# Sushi repeat containing protein X-linked (SRPX), Macaca mulatta

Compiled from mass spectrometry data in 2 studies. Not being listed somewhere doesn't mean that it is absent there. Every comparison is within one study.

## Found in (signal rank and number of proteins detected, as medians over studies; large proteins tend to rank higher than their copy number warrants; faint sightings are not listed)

femoral vein [no. 680 of 3300 (1 study)]
skin of back [no. 1200 of 5300 (1 study)]
carotid artery [no. 1300 of 4500 (1 study)]
seminal plasma [no. 790 of 1600 (1 study)]
femoral artery [no. 1200 of 3500 (1 study)]
aortic arch [no. 1400 of 4800 (1 study)]
uterus [no. 1400 of 4800 (1 study)]
fallopian tube [no. 2600 of 6400 (1 study)]
thyroid gland [no. 2400 of 5000 (1 study)]
cecum [no. 3100 of 6500 (1 study)]
adrenal gland [no. 4700 of 7100 (1 study)]

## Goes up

aortic arch of female rhesus macaques; elderly (23-27 years) vs young adult (7-8 years): 3.5-fold (n=4)